## Arabidopsis thaliana PEX7 Peroxisome biogenesis protein 7

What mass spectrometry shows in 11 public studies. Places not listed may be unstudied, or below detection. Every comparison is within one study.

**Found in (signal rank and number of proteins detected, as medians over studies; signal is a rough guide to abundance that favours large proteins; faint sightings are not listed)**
seed: #2700 of 7800 (1 study)
shoot: #2600 of 6100 (2 studies, 1800 to 3400)
seedling: #2500 of 5400 (5 studies, 2400 to 3300)
cell suspension culture: #2500 of 4800 (1 study)
root: #3700 of 7100 (4 studies, 2900 to 4900)

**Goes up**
Arabidopsis thaliana plants; carbon starvation vs control with carbon, in atg8 nine-gene mutant: 1.7× (n=4)